Plasma membrane lipids of RAW 264.7 mouse macrophages after Kdo2-lipid A versus vehicle

RAW 264.7 mouse macrophage-like cells were stimulated for 24 h with Kdo2-lipid A (KLA), a Toll-like receptor 4-specific lipopolysaccharide substructure, or treated with vehicle. Plasma membranes were then isolated by density fractionation and profiled for phospholipids, sphingolipids and sterols.

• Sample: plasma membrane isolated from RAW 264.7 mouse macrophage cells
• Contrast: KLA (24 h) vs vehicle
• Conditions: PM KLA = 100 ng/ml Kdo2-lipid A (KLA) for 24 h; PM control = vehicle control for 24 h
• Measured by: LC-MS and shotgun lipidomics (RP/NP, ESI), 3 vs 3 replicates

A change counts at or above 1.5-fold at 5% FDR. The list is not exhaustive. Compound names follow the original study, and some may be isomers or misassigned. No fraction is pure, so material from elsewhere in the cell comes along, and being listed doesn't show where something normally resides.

Of 200 compounds tested, 2 were higher and 3 lower in “PM KLA” than in “PM control”.

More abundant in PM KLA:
Lanosterol: 21x, q=3e-05; PA 38:2: 7x, q=0.04.

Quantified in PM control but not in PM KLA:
PC 40:7: 3/3 replicates; PC 40:1: 3/3 replicates; PG 40:8: 3/3 replicates.

Lanosterol, a cholesterol precursor, shows by far the largest increase. A phosphatidic acid species also rises. Several polyunsaturated or very long phospholipid species were detected only in untreated cells, and these are likely low-abundance signals.